Csk Tyrosine-protein kinase in Drosophila melanogaster [Q8INJ8]

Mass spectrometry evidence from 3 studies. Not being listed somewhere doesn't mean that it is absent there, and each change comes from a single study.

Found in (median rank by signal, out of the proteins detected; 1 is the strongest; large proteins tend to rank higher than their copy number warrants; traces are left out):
- prepupa	#3100 of 6900 (1 study)
- head	#3100 of 5800 (2 studies, 2600 to 3600)
- larva	#3100 of 5000 (1 study)